## LOC100192599, Rhodanese domain-containing protein, Zea mays [A0A804PH50]

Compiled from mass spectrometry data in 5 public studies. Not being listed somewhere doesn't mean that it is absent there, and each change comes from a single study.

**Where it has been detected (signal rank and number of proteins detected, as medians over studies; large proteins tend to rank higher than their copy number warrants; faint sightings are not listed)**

  leaf | rank 130 of 1500 (3 studies, 87 to 330)
  leaf (Zea mays with Bipolaris maydis) | rank 190 of 680 (1 study)

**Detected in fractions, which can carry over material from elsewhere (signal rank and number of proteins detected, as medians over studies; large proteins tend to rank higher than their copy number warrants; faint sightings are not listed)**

  leaf, depleted of abundant proteins | rank 330 of 2100 (1 study)

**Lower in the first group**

  leaves of popcorn maize seedlings of the osmotic-tolerant inbred line 1824-2 | PEG osmotic stress vs control in tolerant line | quantified only in Tolerant control (n=3)
  leaves of popcorn maize seedlings of the osmotic-sensitive inbred line 1877-3 | PEG osmotic stress vs control in sensitive line | 12-fold (n=3)